# FN3KRP (fructosamine 3 kinase related protein) in Sus scrofa

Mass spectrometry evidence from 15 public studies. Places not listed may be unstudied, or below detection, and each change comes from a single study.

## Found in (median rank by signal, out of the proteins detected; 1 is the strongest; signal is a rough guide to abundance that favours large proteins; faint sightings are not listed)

  pituitary gland [#1000 of 6400 (1 study)]
  blood plasma [#690 of 1000 (1 study)]
  pancreas [#1900 of 6500 (2 studies, 1700 to 2100)]
  left ventricle [#1700 of 5000 (1 study)]
  artery [#1200 of 2100 (1 study)]
  right atrium [#1900 of 5200 (1 study)]
  heart left ventricle [#1600 of 3500 (1 study)]
  longissimus dorsi muscle [#2000 of 5100 (1 study)]
  right ventricle [#2000 of 5000 (1 study)]
  left atrium [#2100 of 5200 (1 study)]
  pancreatic ductal organoids [#2800 of 8300 (1 study)]
  lung [#2600 of 6100 (1 study)]
  lung [#2300 of 4600 (1 study)]
  liver [#2600 of 5600 (1 study)]
  cerebral cortex [#2600 of 4600 (1 study)]
  caudate nucleus [#2800 of 5100 (1 study)]
  kidney [#2300 of 3300 (1 study)]
  granulosa cells [#2900 of 4300 (1 study)]

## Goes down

  6 months vs 0 months old, large-body Lijiang pigs — longissimus dorsi muscle of large-body Lijiang pigs — 1.6x (n=3)
  6 months vs 0 months old, small-body Lijiang pigs — longissimus dorsi muscle of small-body Lijiang pigs — 1.6x (n=3)